Zymomonas mobilis ZMO1958 Uncharacterized protein

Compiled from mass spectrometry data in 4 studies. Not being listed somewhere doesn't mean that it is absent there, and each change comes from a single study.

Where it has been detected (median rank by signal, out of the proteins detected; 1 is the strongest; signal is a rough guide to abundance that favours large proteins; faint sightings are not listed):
cultured cells	#990 of 1500 (3 studies, 950 to 1000)

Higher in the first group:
cell pellets of Zymomonas mobilis ZM4 expressing Caulobacter crescentus glycosyl hydrolase GH3; cellobiose-adapted growth vs glucose growth: 3.9x (n=3)
cell pellets of Zymomonas mobilis ZM4 expressing Caulobacter crescentus glycosyl hydrolase GH3; sucrose-adapted growth vs glucose growth: 2.2x (n=3)

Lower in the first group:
Zymomonas mobilis ZM4 cultures grown anaerobically; 25% hydrolysate vs minimal medium: 1.9x (n=3)
Zymomonas mobilis ZM4 cultures grown anaerobically; 50% hydrolysate vs minimal medium: 1.7x (n=3)